**PE P-18:2_18:2**

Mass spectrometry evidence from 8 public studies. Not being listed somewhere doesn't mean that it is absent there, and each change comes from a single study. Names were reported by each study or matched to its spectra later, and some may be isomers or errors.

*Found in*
• blood plasma (Homo sapiens)	2 studies
• liver (Mus musculus)	2 studies
• MCF-7 cells (Homo sapiens)	1 study
• A549 cells (Homo sapiens)	1 study
• bone marrow-derived macrophages (Mus musculus)	1 study
• lung (Mus musculus)	1 study

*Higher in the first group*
• doxycycline vs no doxycycline, full-length NRF2 construct [human A549 lung cancer cells with doxycycline-inducible NRF2 shRNA and rescue construct]: 1.6× (n=4)
• TLR7 ligand (48 h) vs untreated [bone marrow-derived macrophages from male C57BL/6J mice]: quantified only in TLR7 (n=4)
• TLR2 ligand (48 h) vs no ligand, both preloaded with acetylated LDL [bone marrow-derived macrophages from male C57BL/6J mice]: 2× (n=4)
• TLR7 ligand (48 h) vs no ligand, both preloaded with acetylated LDL [bone marrow-derived macrophages from male C57BL/6J mice]: 2.8× (n=4)
• TLR9 ligand (48 h) vs no ligand, both preloaded with acetylated LDL [bone marrow-derived macrophages from male C57BL/6J mice]: 3.7× (n=4)
• TLR7 ligand (24 h) vs untreated [bone marrow-derived macrophages differentiated in culture from C57BL/6J mice]: 1.6× (n=4)
• TLR9 ligand (24 h) vs untreated [bone marrow-derived macrophages differentiated in culture from C57BL/6J mice]: 1.6× (n=4)
• TLR2 ligand (48 h) vs untreated [bone marrow-derived macrophages differentiated in culture from C57BL/6J mice]: 1.7× (n=4)
• TLR4 ligand (48 h) vs untreated [bone marrow-derived macrophages differentiated in culture from C57BL/6J mice]: 1.7× (n=4); this study has 2 more such comparisons
• acute 5% CCl4 vs olive oil control [liver of adult male mice]: 1.7× (n=6)

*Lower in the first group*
• TLR3 ligand (48 h) vs no ligand, both preloaded with acetylated LDL [bone marrow-derived macrophages from male C57BL/6J mice]: 2.2× (n=4)
• TLR4 ligand (48 h) vs no ligand, both preloaded with acetylated LDL [bone marrow-derived macrophages from male C57BL/6J mice]: 2.2× (n=4)